Felis catus HMGCLL1 Acetyl-CoA acetyltransferase 2

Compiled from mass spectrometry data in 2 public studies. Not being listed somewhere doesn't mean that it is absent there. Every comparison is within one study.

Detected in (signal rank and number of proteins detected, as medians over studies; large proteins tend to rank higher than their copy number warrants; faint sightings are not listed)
- renal medulla [#400 of 2400 (1 study)]
- brain [#330 of 1300 (1 study)]
- renal cortex [#540 of 2600 (1 study)]